# PRPF4 – Pre-mRNA processing factor 4, Sus scrofa [I3LDL8]

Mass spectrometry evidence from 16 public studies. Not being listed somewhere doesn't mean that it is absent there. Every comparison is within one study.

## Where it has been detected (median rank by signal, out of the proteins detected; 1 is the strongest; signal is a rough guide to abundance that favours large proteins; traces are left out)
- peripheral blood mononuclear cells [rank 610 of 2800 (1 study)]
- pancreatic ductal organoids [rank 1700 of 8300 (1 study)]
- ileum [rank 1200 of 3300 (1 study)]
- cecum [rank 1400 of 3500 (1 study)]
- jejunum [rank 1400 of 3500 (1 study)]
- granulosa cells [rank 1500 of 3700 (2 studies, 1100 to 2000)]
- endometrium [rank 1800 of 5100 (1 study)]
- duodenum [rank 1500 of 3500 (1 study)]
- pancreas [rank 2200 of 6500 (2 studies, 2000 to 2400)]
- stomach pylorus [rank 1700 of 3000 (1 study)]
- pituitary gland [rank 2500 of 6400 (1 study)]
- distal colon [rank 1900 of 3200 (1 study)]
- lung [rank 2600 of 6100 (1 study)]
- airway leukocytes [rank 1700 of 2400 (1 study)]
- right ventricle [rank 2600 of 5000 (1 study)]
- left ventricle [rank 2600 of 5000 (1 study)]
- left atrium [rank 2800 of 5200 (1 study)]
- right atrium [rank 2800 of 5200 (1 study)]
- liver [rank 2900 of 5600 (1 study)]
- lung [rank 2900 of 4600 (1 study)]
- longissimus dorsi muscle [rank 3100 of 5100 (1 study)]
- anterior pituitary cells [rank 3800 of 6400 (1 study)]

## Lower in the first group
- 6 months vs 0 months old, small-body Lijiang pigs — longissimus dorsi muscle of small-body Lijiang pigs — 1.8-fold (n=3)